# Transmembrane p24 trafficking protein 2 (TMED2) in Canis lupus

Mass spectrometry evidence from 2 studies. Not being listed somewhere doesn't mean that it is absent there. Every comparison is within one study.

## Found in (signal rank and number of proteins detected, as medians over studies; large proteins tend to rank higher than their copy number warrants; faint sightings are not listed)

• endothelial colony-forming cells; no. 1300 of 7200 (1 study)

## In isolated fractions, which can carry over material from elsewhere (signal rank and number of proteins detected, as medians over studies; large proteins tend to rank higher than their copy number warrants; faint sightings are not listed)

• duodenum, mucus; no. 590 of 3300 (1 study)
• proximal colon, mucus; no. 590 of 3200 (1 study)
• ileum, mucus; no. 590 of 3100 (1 study)
• jejunum, mucus; no. 650 of 3500 (1 study)
• cecum, mucus; no. 590 of 2700 (1 study)
• distal colon, mucus; no. 910 of 3600 (1 study)